E1BYL1, Uncharacterized protein in Gallus gallus

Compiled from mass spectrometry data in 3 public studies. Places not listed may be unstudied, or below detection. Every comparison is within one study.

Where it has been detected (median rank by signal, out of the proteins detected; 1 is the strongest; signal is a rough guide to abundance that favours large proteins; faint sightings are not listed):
  chondrogenic micromass culture: no. 2100 of 5900 (1 study)
  midbrain: no. 3500 of 5800 (1 study)

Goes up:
  day 15 vs day 1 of chondrogenic culture [chondrogenic micromass cultures from chicken embryonic limb bud chondroprogenitor cells]: 1.8× (n=3)

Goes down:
  day 6 vs day 1 of chondrogenic culture [chondrogenic micromass cultures from chicken embryonic limb bud chondroprogenitor cells]: 3× (n=3)

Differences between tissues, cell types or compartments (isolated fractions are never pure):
  migrasomes (collagen) vs cell body [Gallus gallus embryo cells]: 2.6× higher (n=3)
  migrasomes (trypsin) vs cell body [Gallus gallus embryo cells]: 2.4× higher (n=2)